== Proteins in serum-free conditioned medium of human bone marrow mesenchymal stem cells, vehicle-treated and persistently TNFα + IL-1β-stimulated (rows 1–218 of 873) ==

Commercially sourced human bone marrow-derived mesenchymal stem cells were cultured for 18–19 days with the pro-inflammatory cytokines TNFα and IL-1β together, or with vehicle. The cells were then washed and kept for 48 hours in medium without serum, cytokines or phenol red, and this conditioned medium was analysed to capture what the cells release. Persistent stimulation of this kind turns the stem cells into cells resembling inflammatory cancer-associated fibroblasts. This page pools both conditions.

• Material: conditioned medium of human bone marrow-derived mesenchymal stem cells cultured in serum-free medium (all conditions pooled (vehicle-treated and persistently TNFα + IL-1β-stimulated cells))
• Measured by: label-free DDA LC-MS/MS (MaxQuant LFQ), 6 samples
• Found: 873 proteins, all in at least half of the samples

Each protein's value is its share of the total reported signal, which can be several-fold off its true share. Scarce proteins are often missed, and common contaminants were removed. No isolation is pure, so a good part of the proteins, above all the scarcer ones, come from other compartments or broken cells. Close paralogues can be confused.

symbol	description	share (ppm)	detected in	known location
FN1	Fibronectin	160000	6/6	secreted and extracellular space
VIM	Vimentin	53000	6/6	cytoplasm and cytoskeleton
MMP2	72 kDa type IV collagenase	30000	6/6	secreted and extracellular space
COL12A1	Collagen alpha-1(XII) chain	21000	6/6	secreted and extracellular space
COL6A2	Collagen alpha-2(VI) chain	21000	6/6	secreted and extracellular space
COL1A1	Collagen alpha-1(I) chain	20000	6/6	secreted and extracellular space
LGALS1	Galectin-1	20000	6/6	secreted and extracellular space
HSPG2	Basement membrane-specific heparan sulfate proteoglycan core protein	17000	6/6	secreted and extracellular space
FAM3C	Protein FAM3C	16000	6/6	secreted and cytoplasmic vesicle
ACTN1	Alpha-actinin-1	16000	6/6	cytoplasm and cytoskeleton
FLNA	Filamin-A	15000	6/6	cytoplasm and cell cortex
THBS1	Thrombospondin-1	15000	6/6	secreted and cell surface
COL6A1	Collagen alpha-1(VI) chain	15000	6/6	secreted and extracellular space
COL6A3	Collagen alpha-3(VI) chain	13000	6/6	secreted and extracellular space
COL1A2	Collagen alpha-2(I) chain	11000	6/6	secreted and extracellular space
TGFBI	Transforming growth factor-beta-induced protein ig-h3	11000	6/6	secreted and extracellular space
BGN	Biglycan	10000	6/6	secreted and extracellular space
TIMP1	Metalloproteinase inhibitor 1	9900	6/6	secreted
IGFBP4	Insulin-like growth factor-binding protein 4	9800	6/6	secreted
FBN1	Fibrillin-1	9600	6/6	secreted and extracellular space
SERPINE2	Glia-derived nexin	9100	6/6	secreted and extracellular space
ENO1	Alpha-enolase	8500	6/6	cytoplasm and cell membrane
SERPINE1	Plasminogen activator inhibitor 1	8200	6/6	secreted
PFN1	Profilin-1	7400	6/6	cytoplasm and cytoskeleton
MYH9	Myosin-9	7200	6/6	cytoplasm and cytoskeleton
CALM3/CALM2/CALM1	Calmodulin-3	7200	6/6	cytoplasm and cytoskeleton
COL5A1	Collagen alpha-1(V) chain	7100	6/6	secreted and extracellular space
ACTN4	Alpha-actinin-4	6800	6/6	nucleus and cytoplasm
QSOX1	Sulfhydryl oxidase 1	6200	6/6	Golgi and secreted
DCN	Decorin	5600	6/6	secreted and extracellular space
COL4A2	Collagen alpha-2(IV) chain	5300	6/6	secreted and extracellular space
PPIA	Peptidyl-prolyl cis-trans isomerase A	5200	6/6	cytoplasm and secreted
FLNB	Filamin-B	5200	6/6	cytoplasm and cell cortex
PXDN	Peroxidasin homolog	5200	6/6	secreted and extracellular space
MSN	Moesin	5100	6/6	cell membrane and cytoplasm
FBLN1	Fibulin-1	5000	6/6	secreted and extracellular space
TIMP2	Metalloproteinase inhibitor 2	5000	6/6	secreted
S100A6	Protein S100-A6	4900	6/6	nucleus and cytoplasm
TAGLN	Transgelin	4800	6/6	cytoplasm
LGALS3BP	Galectin-3-binding protein	4800	6/6	secreted and extracellular space
CTSB	Cathepsin B	4800	6/6	lysosome and melanosome
AHNAK	Neuroblast differentiation-associated protein AHNAK	4700	6/6	nucleus
ABI3BP	Target of Nesh-SH3	4500	6/6	secreted
TPM4	Tropomyosin alpha-4 chain	4300	6/6	cytoplasm and cytoskeleton
LOXL2	Lysyl oxidase homolog 2	4300	6/6	secreted and extracellular space
VCAN	Versican core protein	4200	6/6	secreted and extracellular space
INHBA	Inhibin beta A chain	4100	6/6	secreted
THBS2	Thrombospondin-2	4000	6/6	
PKM	Pyruvate kinase PKM	4000	6/6	cytoplasm and nucleus
TNC	Tenascin	4000	6/6	secreted and extracellular space
VCL	Vinculin	4000	6/6	cell membrane and cell junction
SH3BGRL3	SH3 domain-binding glutamic acid-rich-like protein 3	4000	6/6	cytoplasm and cytosol
ANXA2/ANXA2P2	Annexin A2	3900	6/6	secreted and extracellular space
CFL1	Cofilin-1	3900	6/6	nucleus and cytoplasm
IGFBP3	Insulin-like growth factor-binding protein 3	3700	6/6	secreted and nucleus
SPARC	SPARC	3700	6/6	secreted and extracellular space
SRGN	Serglycin	3600	6/6	cytoplasmic granule and cytolytic granule
LDHA	L-lactate dehydrogenase A chain	3600	6/6	cytoplasm
GSTP1	Glutathione S-transferase P	3600	6/6	cytoplasm and mitochondrion
LAMC1	Laminin subunit gamma-1	3500	6/6	secreted and extracellular space
YWHAZ	14-3-3 protein zeta/delta	3400	6/6	cytoplasm and melanosome
SERPINB2	Plasminogen activator inhibitor 2	3300	6/6	cytoplasm and secreted
EFEMP1	EGF-containing fibulin-like extracellular matrix protein 1	3300	6/6	secreted and extracellular space
C1S	Complement C1s subcomponent	3200	6/6	secreted and cell surface
COL3A1	Collagen alpha-1(III) chain	3200	6/6	secreted and extracellular space
CFH	Complement factor H	3200	6/6	secreted
CALD1	Caldesmon	3100	6/6	cytoplasm and cytoskeleton
HSPA5	Endoplasmic reticulum chaperone BiP	3000	6/6	endoplasmic reticulum and melanosome
POSTN	Periostin	2900	5/6	Golgi and secreted
CCDC80	Coiled-coil domain-containing protein 80	2900	6/6	secreted and extracellular space
P4HB	Protein disulfide-isomerase	2900	6/6	endoplasmic reticulum and melanosome
C1R	Complement C1r subcomponent	2900	6/6	secreted and cell surface
C3	Complement C3	2800	6/6	secreted and cell surface
PLEC	Plectin	2800	6/6	cytoplasm and cytoskeleton
NUCB1	Nucleobindin-1	2800	6/6	Golgi and cytoplasm
TLN1	Talin-1	2800	6/6	cell projection and ruffle membrane
ACTG1	Actin, cytoplasmic 2	2800	6/6	cytoplasm and cytoskeleton
FLNC	Filamin-C	2700	6/6	cytoplasm and membrane
PCOLCE	Procollagen C-endopeptidase enhancer 1	2700	6/6	secreted
PRDX1	Peroxiredoxin-1	2600	6/6	cytoplasm and melanosome
ALDOA	Fructose-bisphosphate aldolase A	2500	6/6	cytoplasm and myofibril
PLOD1	Procollagen-lysine,2-oxoglutarate 5-dioxygenase 1	2400	6/6	rough endoplasmic reticulum membrane
LTBP2	Latent-transforming growth factor beta-binding protein 2	2400	6/6	secreted and extracellular space
HSPA8	Heat shock cognate 71 kDa protein	2300	6/6	cytoplasm and melanosome
COL5A2	Collagen alpha-2(V) chain	2300	6/6	secreted and extracellular space
ARHGDIA	Rho GDP-dissociation inhibitor 1	2200	6/6	cytoplasm
TAGLN2	Transgelin-2	2200	6/6	
LUM	Lumican	2100	6/6	secreted and extracellular space
YWHAE	14-3-3 protein epsilon	2100	6/6	nucleus and cytoplasm
EEF1A1P5/EEF1A1/EEF1A2	Putative elongation factor 1-alpha-like 3	2100	6/6	cytoplasm
LAMB1	Laminin subunit beta-1	2100	6/6	secreted and extracellular space
GAS6	Growth arrest-specific protein 6	2000	6/6	secreted
LOX	Protein-lysine 6-oxidase	2000	6/6	secreted and extracellular space
EEF2	Elongation factor 2	2000	6/6	cytoplasm and nucleus
MMP1	Interstitial collagenase	1900	6/6	secreted and extracellular space
LAMA4	Laminin subunit alpha-4	1900	6/6	secreted and extracellular space
LTBP1	Latent-transforming growth factor beta-binding protein 1	1900	6/6	secreted and extracellular space
CLSTN1	Calsyntenin-1	1900	6/6	postsynaptic cell membrane and endoplasmic reticulum
PGAM1	Phosphoglycerate mutase 1	1800	6/6	
HSPB1	Heat shock protein beta-1	1800	6/6	cytoplasm and nucleus
PGK1	Phosphoglycerate kinase 1	1800	6/6	cytoplasm and cytosol
ACTC1/ACTA1	Actin, alpha cardiac muscle 1	1800	6/6	cytoplasm and cytoskeleton
GAPDH	Glyceraldehyde-3-phosphate dehydrogenase	1800	6/6	cytoplasm and cytosol
CALR	Calreticulin	1800	6/6	endoplasmic reticulum and cytoplasm
COTL1	Coactosin-like protein	1800	6/6	cytoplasm and cytoskeleton
PLOD2	Procollagen-lysine,2-oxoglutarate 5-dioxygenase 2	1800	6/6	rough endoplasmic reticulum membrane
ECM1	Extracellular matrix protein 1	1800	5/6	secreted and extracellular space
TPI1	Triosephosphate isomerase	1700	6/6	cytoplasm
CLIC4	Chloride intracellular channel protein 4	1700	6/6	cytoplasm and cytoskeleton
PDIA3	Protein disulfide-isomerase A3	1700	6/6	endoplasmic reticulum and melanosome
SPTBN1	Spectrin beta chain, non-erythrocytic 1	1600	6/6	cytoplasm and cytoskeleton
SPTAN1	Spectrin alpha chain, non-erythrocytic 1	1600	6/6	cytoplasm and cytoskeleton
FSTL1	Follistatin-related protein 1	1600	6/6	secreted
PLS3	Plastin-3	1500	6/6	cytoplasm
AHCY	Adenosylhomocysteinase	1500	4/6	cytoplasm and melanosome
ITGBL1	Integrin beta-like protein 1	1500	6/6	secreted
HSP90B1	Endoplasmin	1500	6/6	endoplasmic reticulum and sarcoplasmic reticulum lumen
CSRP1	Cysteine and glycine-rich protein 1	1500	6/6	nucleus
AKR1B1	Aldo-keto reductase family 1 member B1	1500	6/6	cytoplasm
VCP	Transitional endoplasmic reticulum ATPase	1400	6/6	cytoplasm and cytosol
TPM1	Tropomyosin alpha-1 chain	1400	6/6	cytoplasm and cytoskeleton
WDR1	WD repeat-containing protein 1	1400	6/6	cytoplasm and cytoskeleton
GREM1	Gremlin-1	1300	6/6	secreted
SEMA7A	Semaphorin-7A	1300	6/6	cell membrane
IGFBP2	Insulin-like growth factor-binding protein 2	1300	6/6	secreted
SPOCK1	Testican-1	1200	6/6	secreted and extracellular space
CTSD	Cathepsin D	1200	6/6	lysosome and melanosome
NID1	Nidogen-1	1200	6/6	secreted and extracellular space
PPIB	Peptidyl-prolyl cis-trans isomerase B	1200	6/6	virion and endoplasmic reticulum
HTRA1	Serine protease HTRA1	1200	6/6	cell membrane and secreted
GPI	Glucose-6-phosphate isomerase	1200	6/6	cytoplasm and secreted
SOD1	Superoxide dismutase [Cu-Zn]	1200	6/6	cytoplasm and nucleus
LMNA	Prelamin-A/C	1200	6/6	nucleus and nucleoplasm
LRP1	Prolow-density lipoprotein receptor-related protein 1	1200	6/6	cell membrane and membrane
HAPLN1	Hyaluronan and proteoglycan link protein 1	1200	6/6	secreted and extracellular space
MMP3	Stromelysin-1	1100	3/6	secreted and extracellular space
CORO1C	Coronin-1C	1100	6/6	cell membrane and cell projection
IL6	Interleukin-6	1100	6/6	secreted
PAPPA	Pappalysin-1	1100	6/6	secreted
AEBP1	Adipocyte enhancer-binding protein 1	1100	6/6	secreted and cytoplasm
SERPINF1	Pigment epithelium-derived factor	1100	6/6	secreted and melanosome
AGRN	Agrin	1100	6/6	secreted and extracellular space
MYDGF	Myeloid-derived growth factor	1100	6/6	secreted and endoplasmic reticulum
COL4A1	Collagen alpha-1(IV) chain	1000	6/6	secreted and extracellular space
TMSB10	Thymosin beta-10	1000	6/6	cytoplasm and cytoskeleton
ZYX	Zyxin	1000	6/6	cytoplasm and cytoskeleton
GPC1	Glypican-1	1000	6/6	cell membrane and endosome
EMILIN1	EMILIN-1	990	6/6	secreted and extracellular space
CAP1	Adenylyl cyclase-associated protein 1	980	6/6	cell membrane
BMP1	Bone morphogenetic protein 1	970	6/6	Golgi and secreted
TXNRD1	Thioredoxin reductase 1, cytoplasmic	970	6/6	cytoplasm and nucleus
RPS27A/UBA52/UBB/…	Ubiquitin-ribosomal protein eS31 fusion protein	960	6/6	cytoplasm and nucleus
ANXA1	Annexin A1	960	6/6	nucleus and cytoplasm
GDI2	Rab GDP dissociation inhibitor beta	950	6/6	cytoplasm and membrane
PDLIM5	PDZ and LIM domain protein 5	950	6/6	postsynaptic density and presynapse
DSTN	Destrin	920	6/6	
CCN2	CCN family member 2	910	6/6	secreted and extracellular space
COMP	Cartilage oligomeric matrix protein	880	3/6	secreted and extracellular space
SDF4	45 kDa calcium-binding protein	880	6/6	Golgi and cytoplasm
IGFBP5	Insulin-like growth factor-binding protein 5	870	6/6	secreted and cytoplasm
SERPINH1	Serpin H1	860	6/6	endoplasmic reticulum
RCN1	Reticulocalbin-1	850	6/6	endoplasmic reticulum
CD248	Endosialin	840	6/6	membrane
S100A11	Protein S100-A11	830	6/6	cytoplasm and nucleus
TKT	Transketolase	830	6/6	
MAP1B	Microtubule-associated protein 1B	820	6/6	cytoplasm and cytoskeleton
CTSZ	Cathepsin Z	820	6/6	lysosome
CEMIP	Cell migration-inducing and hyaluronan-binding protein	810	6/6	nucleus and cytoplasm
TNFRSF11B	Tumor necrosis factor receptor superfamily member 11B	800	6/6	secreted
PTX3	Pentraxin-related protein PTX3	800	6/6	secreted
SERPINA9	Serpin A9	800	3/6	secreted and cytoplasm
TXN	Thioredoxin	790	6/6	nucleus and cytoplasm
ACTR3	Actin-related protein 3	790	6/6	cytoplasm and cytoskeleton
CALU	Calumenin	780	6/6	endoplasmic reticulum and Golgi
IQGAP1	Ras GTPase-activating-like protein IQGAP1	780	6/6	cell membrane and nucleus
EFEMP2	EGF-containing fibulin-like extracellular matrix protein 2	760	6/6	secreted and extracellular space
CSTB	Cystatin-B	750	6/6	cytoplasm and nucleus
PSAP	Prosaposin	730	6/6	lysosome and secreted
CLTC	Clathrin heavy chain 1	730	6/6	cytoplasmic vesicle membrane and membrane
CDH2	Cadherin-2	720	6/6	cell membrane and sarcolemma
SULF1	Extracellular sulfatase Sulf-1	710	6/6	endoplasmic reticulum and Golgi
CAVIN1	Caveolae-associated protein 1	700	6/6	membrane and caveola
YWHAG	14-3-3 protein gamma	700	6/6	cytoplasm and cytosol
AKAP12	A-kinase anchor protein 12	700	5/6	cytoplasm and cell cortex
EIF5A/EIF5AL1/EIF5A2	Eukaryotic translation initiation factor 5A-1	680	6/6	cytoplasm and nucleus
DBI	Acyl-CoA-binding protein	670	6/6	endoplasmic reticulum and Golgi
MYL6	Myosin light polypeptide 6	670	6/6	
MFGE8	Lactadherin	670	6/6	membrane and secreted
PEBP1	Phosphatidylethanolamine-binding protein 1	670	6/6	cytoplasm
FSCN1	Fascin	670	6/6	cytoplasm and cytosol
HSP90AB1	Heat shock protein HSP 90-beta	650	6/6	cytoplasm and melanosome
PALLD	Palladin	650	6/6	cytoplasm and cytoskeleton
IGFBP6	Insulin-like growth factor-binding protein 6	650	6/6	secreted
ADAM9	Disintegrin and metalloproteinase domain-containing protein 9	640	6/6	cell membrane and secreted
COL8A1	Collagen alpha-1(VIII) chain	630	6/6	secreted and extracellular space
PRDX2	Peroxiredoxin-2	630	6/6	cytoplasm
FNDC1	Fibronectin type III domain-containing protein 1	620	6/6	secreted
ADAM10	Disintegrin and metalloproteinase domain-containing protein 10	620	6/6	cell membrane and Golgi
NUCB2	Nucleobindin-2	620	6/6	Golgi and membrane
CD44	CD44 antigen	610	6/6	cell membrane and cell projection
OLFML3	Olfactomedin-like protein 3	610	6/6	secreted
CLEC11A	C-type lectin domain family 11 member A	600	6/6	cytoplasm and secreted
MYL12A/MYL12B	Myosin regulatory light chain 12A	600	6/6	
CLEC3B	Tetranectin	570	3/6	secreted
ACAN	Aggrecan core protein	570	5/6	secreted and extracellular space
YWHAB	14-3-3 protein beta/alpha	570	6/6	cytoplasm and melanosome
FKBP10	Peptidyl-prolyl cis-trans isomerase FKBP10	570	6/6	endoplasmic reticulum
ALCAM	CD166 antigen	570	6/6	cell membrane and cell projection
APP	Amyloid-beta precursor protein	560	6/6	cell membrane and membrane
FKBP1A	Peptidyl-prolyl cis-trans isomerase FKBP1A	560	6/6	cytoplasm and cytosol
CSPG4	Chondroitin sulfate proteoglycan 4	560	6/6	cell membrane and apical cell membrane
GBE1	1,4-alpha-glucan-branching enzyme	550	6/6	
RPLP2	Large ribosomal subunit protein P2	550	5/6	
ADAMTSL1	ADAMTS-like protein 1	530	6/6	secreted and extracellular space
FBN2	Fibrillin-2	530	6/6	secreted and extracellular space
TBCA	Tubulin-specific chaperone A	530	6/6	cytoplasm and cytoskeleton
CST3	Cystatin-C	530	6/6	secreted
CNN2	Calponin-2	520	6/6	

Values are each protein's share of the total signal, not absolute amounts. Extracellular matrix proteins lead the list: fibronectin, several collagen chains (types I, IV, V, VI and XII), perlecan, fibrillin-1, biglycan and decorin, alongside the matrix-remodelling enzyme MMP2 and its inhibitors TIMP1 and TIMP2. Abundant intracellular proteins such as vimentin, filamins, alpha-actinins and alpha-enolase are also prominent, so part of the medium content likely comes from cell lysis or shed vesicles rather than classical secretion.